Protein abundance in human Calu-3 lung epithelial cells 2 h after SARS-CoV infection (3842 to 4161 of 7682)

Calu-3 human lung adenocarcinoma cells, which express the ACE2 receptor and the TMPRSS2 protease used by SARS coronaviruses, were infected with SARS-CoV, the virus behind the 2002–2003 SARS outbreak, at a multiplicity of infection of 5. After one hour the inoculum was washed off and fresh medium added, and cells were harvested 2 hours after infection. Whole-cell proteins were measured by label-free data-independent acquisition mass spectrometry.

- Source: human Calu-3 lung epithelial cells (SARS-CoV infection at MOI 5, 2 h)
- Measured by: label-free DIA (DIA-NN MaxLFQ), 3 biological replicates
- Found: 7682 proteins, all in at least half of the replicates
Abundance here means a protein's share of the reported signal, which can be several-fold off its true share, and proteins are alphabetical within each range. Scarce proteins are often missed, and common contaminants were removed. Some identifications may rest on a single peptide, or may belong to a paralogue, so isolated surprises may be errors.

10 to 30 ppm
1-acylglycerol-3-phosphate O-acyltransferase ABHD5 (ABHD5); Activator of basal transcription 1 (ABT1); Isobutyryl-CoA dehydrogenase, mitochondrial (ACAD8); Acyl-CoA-binding domain-containing protein 6 (ACBD6); Peroxisomal acyl-coenzyme A oxidase 3 (ACOX3); Lysosomal acid phosphatase (ACP2); Acylphosphatase-1 (ACYP1); Acylphosphatase-2 (ACYP2); Adhesion G protein-coupled receptor E5 (ADGRE5); Arf-GAP domain and FG repeat-containing protein 2 (AGFG2); Proline-rich AKT1 substrate 1 (AKT1S1); AKT-interacting protein (AKTIP); Cytosolic 10-formyltetrahydrofolate dehydrogenase (ALDH1L1); GDP-Man:Man(3)GlcNAc(2)-PP-Dol alpha-1,2-mannosyltransferase (ALG11); Dolichyl pyrophosphate Man9GlcNAc2 alpha-1,3-glucosyltransferase (ALG6); RNA demethylase ALKBH5 (ALKBH5); Ankyrin repeat and EF-hand domain-containing protein 1 (ANKEF1); Serine/threonine-protein phosphatase 6 regulatory ankyrin repeat subunit A (ANKRD28); Anoctamin-10 (ANO10); AP-1 complex subunit sigma-1A (AP1S1); AP complex subunit sigma (AP1S2); DNA dC->dU-editing enzyme APOBEC-3C (APOBEC3C).
Aquaporin-5 (AQP5); Rho GTPase-activating protein 35 (ARHGAP35); Rho guanine nucleotide exchange factor 28 (ARHGEF28); Damage-control phosphatase ARMT1 (ARMT1); Arylsulfatase B (ARSB); Activating signal cointegrator 1 complex subunit 3 (ASCC3); BAG family molecular chaperone regulator 5 (BAG5); BolA-like protein 3 (BOLA3); Protein BRICK1 (BRK1); UPF0235 protein C15orf40 (C15orf40); Calpain-5 (CAPN5); Coiled-coil domain-containing protein 12 (CCDC12); Cyclin-dependent kinase 12 (CDK12); Phosphatidate cytidylyltransferase 2 (CDS2); CCAAT/enhancer-binding protein beta (CEBPB); Centrosome-associated protein 350 (CEP350); Cofilin-2 (CFL2); Chromodomain-helicase-DNA-binding protein 1-like (CHD1L); Charged multivesicular body protein 4c (CHMP4C); Carbohydrate sulfotransferase 4 (CHST4); Creatine kinase B-type (CKB); CLIP-associating protein 2 (CLASP2).
Tetranectin (CLEC3B); Clusterin (CLU); COX assembly mitochondrial protein homolog (CMC1); Conserved oligomeric Golgi complex subunit 4 (COG4); Conserved oligomeric Golgi complex subunit 8 (COG8); Collagen alpha-1(XVIII) chain (COL18A1); Collagen alpha-1(VI) chain (COL6A1); COMM domain-containing protein 3 (COMMD3); COMM domain-containing protein 5 (COMMD5); Ubiquinone biosynthesis monooxygenase COQ6, mitochondrial (COQ6); Cleavage and polyadenylation specificity factor subunit 4 (CPSF4); Protein disulfide isomerase CRELD1 (CRELD1); Crooked neck-like protein 1 (CRNKL1); Cleavage stimulation factor subunit 2 tau variant (CSTF2T); CTD nuclear envelope phosphatase 1 (CTDNEP1); Cytoplasmic tRNA 2-thiolation protein 2 (CTU2); Protein CASP (CUX1); Spliceosome-associated protein CWC27 homolog (CWC27); Sterol 26-hydroxylase, mitochondrial (CYP27A1); DDB1- and CUL4-associated factor 6 (DCAF6); Discoidin, CUB and LCCL domain-containing protein 2 (DCBLD2); Dynactin subunit 5 (DCTN5).
ATP-dependent RNA helicase DDX55 (DDX55); Sphingolipid delta(4)-desaturase DES1 (DEGS1); Divergent protein kinase domain 2A (DIPK2A); DIS3-like exonuclease 2 (DIS3L2); DnaJ homolog subfamily B member 2 (DNAJB2); DnaJ homolog subfamily B member 6 (DNAJB6); Deoxyribonuclease-2-alpha (DNASE2); Deoxyhypusine hydroxylase (DOHH); Protein DPCD (DPCD); Endothelin-converting enzyme 1 (ECE1); EH domain-binding protein 1-like protein 1 (EHBP1L1); Elongator complex protein 1 (ELP1); E1A-binding protein p400 (EP400); Endothelial PAS domain-containing protein 1 (EPAS1); Epidermal growth factor receptor kinase substrate 8-like protein 3 (EPS8L3); ELKS/Rab6-interacting/CAST family member 1 (ERC1); Proepiregulin (EREG); Exosome complex component RRP45 (EXOSC9); Protein FAM177A1 (FAM177A1); Fructose-1,6-bisphosphatase 1 (FBP1); Ferrochelatase, mitochondrial (FECH); Fermitin family homolog 1 (FERMT1).
Acyl-coenzyme A diphosphatase FITM2 (FITM2); Fructosamine-3-kinase (FN3K); FYVE and coiled-coil domain-containing protein 1 (FYCO1); GA-binding protein alpha chain (GABPA); Galactocerebrosidase (GALC); Golgin subfamily A member 7 (GOLGA7); Golgi SNAP receptor complex member 2 (GOSR2); Probable glutathione peroxidase 8 (GPX8); Glycogen synthase kinase-3 beta (GSK3B); Putative GTP-binding protein 6 (GTPBP6); Histone H1.2 (H1-2); Haloacid dehalogenase-like hydrolase domain-containing protein 2 (HDHD2); E3 ubiquitin-protein ligase HECTD1 (HECTD1); Helicase-like transcription factor (HLTF); Abasic site processing protein HMCES (HMCES); High mobility group protein 20A (HMG20A); Inactive hydroxysteroid dehydrogenase-like protein 1 (HSDL1); Interferon-induced helicase C domain-containing protein 1 (IFIH1); NF-kappa-B essential modulator (IKBKG); Integrator complex subunit 11 (INTS11); Ras GTPase-activating-like protein IQGAP2 (IQGAP2); E3 ubiquitin-protein ligase Itchy homolog (ITCH).
Inosine triphosphate pyrophosphatase (ITPA); Transcription factor JunB (JUNB); Histone acetyltransferase KAT8 (KAT8); Uncharacterized protein KIAA2013 (KIAA2013); Kelch domain-containing protein 4 (KLHDC4); Ragulator complex protein LAMTOR3 (LAMTOR3); Lysosomal-associated transmembrane protein 4A (LAPTM4A); DNA ligase 3 (LIG3); Lethal(2) giant larvae protein homolog 1 (LLGL1); Lon protease homolog 2, peroxisomal (LONP2); Lysophospholipid acyltransferase 5 (LPCAT3); Leucine-rich repeat and WD repeat-containing protein 1 (LRWD1); Putative RNA-binding protein Luc7-like 1 (LUC7L); LysM and putative peptidoglycan-binding domain-containing protein 2 (LYSMD2); Mannosyl-oligosaccharide 1,2-alpha-mannosidase IA (MAN1A1); Endoplasmic reticulum mannosyl-oligosaccharide 1,2-alpha-mannosidase (MAN1B1); Lysosomal alpha-mannosidase (MAN2B1); Microtubule-associated protein 2 (MAP2); Serine/threonine-protein kinase MARK2 (MARK2); Methionine--tRNA ligase, mitochondrial (MARS2); Protein max (MAX); Enoyl-[acyl-carrier-protein] reductase, mitochondrial (MECR).
Mediator of RNA polymerase II transcription subunit 25 (MED25); Beta-1,4-mannosyl-glycoprotein 4-beta-N-acetylglucosaminyltransferase (MGAT3); [F-actin]-monooxygenase MICAL2 (MICAL2); GATOR2 complex protein MIOS (MIOS); Myeloid leukemia factor 2 (MLF2); Molybdopterin synthase sulfur carrier subunit (MOCS2); Protein MON2 homolog (MON2); Mortality factor 4-like protein 1 (MORF4L1); rRNA methyltransferase 3, mitochondrial (MRM3); Large ribosomal subunit protein uL10m (MRPL10); Large ribosomal subunit protein bL27m (MRPL27); Large ribosomal subunit protein bL35m (MRPL35); Mitochondrial peptide methionine sulfoxide reductase (MSRA); NADH-ubiquinone oxidoreductase chain 2 (MT-ND2); NADH-ubiquinone oxidoreductase chain 3 (MT-ND3); Metastasis-associated protein MTA1 (MTA1); Mitochondrial ribosome-associated GTPase 1 (MTG1); Mitochondrial ribosome-associated GTPase 2 (MTG2); N-alpha-acetyltransferase 20 (NAA20); Nucleus accumbens-associated protein 1 (NACC1); NAD kinase 2, mitochondrial (NADK2); Nibrin (NBN).
Neurochondrin (NCDN); NFATC2-interacting protein (NFATC2IP); Nucleoside diphosphate kinase homolog 7 (NME7); NPC1-like intracellular cholesterol transporter 1 (NPC1L1); Nuclear receptor 2C2-associated protein (NR2C2AP); Nuclear receptor subfamily 2 group F member 6 (NR2F6); Glucocorticoid receptor (NR3C1); NAD-capped RNA hydrolase NUDT12 (NUDT12); Calcium release-activated calcium channel protein 1 (ORAI1); Origin recognition complex subunit 2 (ORC2); Origin recognition complex subunit 4 (ORC4); Protein kinase C and casein kinase substrate in neurons protein 3 (PACSIN3); Palladin (PALLD); Protein PALS1 (PALS1); Protein mono-ADP-ribosyltransferase PARP12 (PARP12); Alpha-parvin (PARVA); Propionyl-CoA carboxylase beta chain, mitochondrial (PCCB); cGMP-specific 3',5'-cyclic phosphodiesterase (PDE5A); [Pyruvate dehydrogenase (acetyl-transferring)] kinase isozyme 1, mitochondrial (PDK1); [Pyruvate dehydrogenase (acetyl-transferring)] kinase isozyme 3, mitochondrial (PDK3); p53 and DNA damage-regulated protein 1 (PDRG1); Protein pelota homolog (PELO).
Phosphoglycerate kinase 2 (PGK2); Glucose 1,6-bisphosphate synthase (PGM2L1); PIH1 domain-containing protein 1 (PIH1D1); Phosphatidylinositol 3-kinase regulatory subunit alpha (PIK3R1); Phosphatidylinositol 5-phosphate 4-kinase type-2 alpha (PIP4K2A); Urokinase plasminogen activator surface receptor (PLAUR); 1-phosphatidylinositol 4,5-bisphosphate phosphodiesterase beta-3 (PLCB3); 1-phosphatidylinositol 4,5-bisphosphate phosphodiesterase gamma-1 (PLCG1); Pleckstrin homology domain-containing family A member 2 (PLEKHA2); Pleckstrin homology domain-containing family A member 7 (PLEKHA7); Serine/threonine-protein kinase PLK1 (PLK1); Phospholipid phosphatase 2 (PLPP2); DNA-directed RNA polymerase II subunit RPB7 (POLR2G); DNA-directed RNA polymerase III subunit RPC1 (POLR3A); DNA-directed RNA polymerase III subunit RPC2 (POLR3B); Ribonucleases P/MRP protein subunit POP1 (POP1); Protein phosphatase inhibitor 2 (PPP1R2); Serine/threonine-protein phosphatase 4 regulatory subunit 3A (PPP4R3A); Peptidylprolyl isomerase domain and WD repeat-containing protein 1 (PPWD1); cAMP-dependent protein kinase catalytic subunit alpha (PRKACA); Protein kinase C delta type (PRKCD); Mitochondrial ribonuclease P catalytic subunit (PRORP).
Serine/threonine-protein kinase PRP4 homolog (PRP4K); Serine protease 1 (PRSS1); Tyrosine-protein phosphatase non-receptor type 12 (PTPN12); Queuine tRNA-ribosyltransferase accessory subunit 2 (QTRT2); Ras-related protein Ral-B (RALB); Ral GTPase-activating protein subunit beta (RALGAPB); Ran-binding protein 10 (RANBP10); Probable arginine--tRNA ligase, mitochondrial (RARS2); Ras GTPase-activating protein 2 (RASA2); RasGAP-activating-like protein 1 (RASAL1); Ras-GEF domain-containing family member 1B (RASGEF1B); RNA-binding protein 33 (RBM33); RNA-binding protein 34 (RBM34); RNA-binding protein 4 (RBM4); Retinol-binding protein 1 (RBP1); REST corepressor 3 (RCOR3); Mitochondrial Rho GTPase 1 (RHOT1); RAB7A-interacting MON1-CCZ1 complex subunit 1 (RIMOC1); E3 ubiquitin-protein ligase RING1 (RING1); E3 ubiquitin-protein ligase RNF113A (RNF113A); E3 ubiquitin-protein ligase RNF114 (RNF114); E3 ubiquitin-protein ligase RNF220 (RNF220).
Ribosome production factor 1 (RPF1); Ribonuclease P protein subunit p25 (RPP25); Ribonuclease P protein subunit p38 (RPP38); Probable ribosome biogenesis protein RLP24 (RSL24D1); Retrotransposon Gag-like protein 8C (RTL8C); Secernin-2 (SCRN2); Protein SDA1 homolog (SDAD1); Stromal cell-derived factor 2 (SDF2); Selenoprotein H (SELENOH); Sentrin-specific protease 3 (SENP3); SH3 domain-binding protein 4 (SH3BP4); NAD-dependent protein deacetylase sirtuin-1 (SIRT1); Monocarboxylate transporter 1 (SLC16A1); Excitatory amino acid transporter 3 (SLC1A1); Long-chain fatty acid transport protein 2 (SLC27A2); Zinc transporter SLC39A7 (SLC39A7); Kanadaptin (SLC4A1AP); Anion exchange protein 2 (SLC4A2); High affinity cationic amino acid transporter 1 (SLC7A1); Sarcolemmal membrane-associated protein (SLMAP); Antileukoproteinase (SLPI); Mothers against decapentaplegic homolog 5 (SMAD5).
Sorting nexin-17 (SNX17); Nuclear autoantigen Sp-100 (SP100); Sperm-associated antigen 7 (SPAG7); Protein spinster homolog 1 (SPNS1); Secreted phosphoprotein 24 (SPP2); Signal peptide peptidase-like 2A (SPPL2A); Cohesin subunit SA-1 (STAG1); Signal transducing adapter molecule 2 (STAM2); Serine/threonine-protein kinase 10 (STK10); Serine/threonine-protein kinase 3 (STK3); Striatin-3 (STRN3); Steryl-sulfatase (STS); SURP and G-patch domain-containing protein 1 (SUGP1); Small ubiquitin-related modifier 2 (SUMO2); SUN domain-containing protein 2 (SUN2); Synaptotagmin-like protein 1 (SYTL1); Transcription initiation factor TFIID subunit 7 (TAF7); Transgelin-3 (TAGLN3); Serine/threonine-protein kinase TAO3 (TAOK3); Tapasin-related protein (TAPBPL); Serine/threonine-protein kinase TBK1 (TBK1); Telomere length regulation protein TEL2 homolog (TELO2).
Telomeric repeat-binding factor 2-interacting protein 1 (TERF2IP); Dimethyladenosine transferase 1, mitochondrial (TFB1M); Tuftelin-interacting protein 11 (TFIP11); Threonine synthase-like 1 (THNSL1); tRNA (guanine(6)-N(2))-methyltransferase THUMP3 (THUMPD3); Mitochondrial import inner membrane translocase subunit Tim13 (TIMM13); Metalloproteinase inhibitor 1 (TIMP1); Tubulointerstitial nephritis antigen-like (TINAGL1); Thymidine kinase 2, mitochondrial (TK2); Transducin-like enhancer protein 1 (TLE1); Translation machinery-associated protein 7 (TMA7); Transmembrane protein 11, mitochondrial (TMEM11); Transmembrane protein 35B (TMEM35B); Transmembrane protein 51 (TMEM51); Transmembrane protein 59 (TMEM59); Mechanosensitive cation channel TMEM63B (TMEM63B); Transmembrane protein 87B (TMEM87B); TNFAIP3-interacting protein 1 (TNIP1); Torsin-1A (TOR1A); Tubulin polymerization-promoting protein family member 3 (TPPP3); TNF receptor-associated factor 6 (TRAF6); Trafficking protein particle complex subunit 1 (TRAPPC1).
Trafficking protein particle complex subunit 13 (TRAPPC13); E3 ubiquitin-protein ligase TRIM11 (TRIM11); E3 ubiquitin-protein ligase TRIM21 (TRIM21); tRNA (adenine(58)-N(1))-methyltransferase catalytic subunit TRMT61A (TRMT61A); Tetraspanin-1 (TSPAN1); Testis-specific Y-encoded-like protein 1 (TSPYL1); Tetratricopeptide repeat protein 19, mitochondrial (TTC19); Tetratricopeptide repeat protein 9C (TTC9C); Tubulin beta-1 chain (TUBB1); Thioredoxin, mitochondrial (TXN2); Ubiquitin-conjugating enzyme E2 B (UBE2B); Ubiquitin-conjugating enzyme E2 J1 (UBE2J1); Ubiquitin-conjugating enzyme E2 S (UBE2S); Ubiquitin-like protein 5 (UBL5); E3 ubiquitin-protein ligase UBR1 (UBR1); E3 ubiquitin-protein ligase UHRF1 (UHRF1); Uracil-DNA glycosylase (UNG); U3 small nucleolar RNA-associated protein 25 homolog (UTP25); Protein UXT (UXT); Pantetheine hydrolase VNN2 (VNN2); Vacuolar protein sorting-associated protein 16 homolog (VPS16); Vacuolar protein sorting-associated protein 18 homolog (VPS18).
Vacuolar protein sorting-associated protein 72 homolog (VPS72); Vesicle transport through interaction with t-SNAREs homolog 1A (VTI1A); WD repeat-containing protein 37 (WDR37); tRNA (guanine-N(7)-)-methyltransferase non-catalytic subunit WDR4 (WDR4); WD repeat-containing protein 48 (WDR48); WD repeat-containing protein 70 (WDR70); E3 ubiquitin-protein ligase XIAP (XIAP); Protein YIF1B (YIF1B); YTH domain-containing protein 1 (YTHDC1); 3'-5' RNA helicase YTHDC2 (YTHDC2); Zinc finger protein 706 (ZNF706); Protein zwilch homolog (ZWILCH).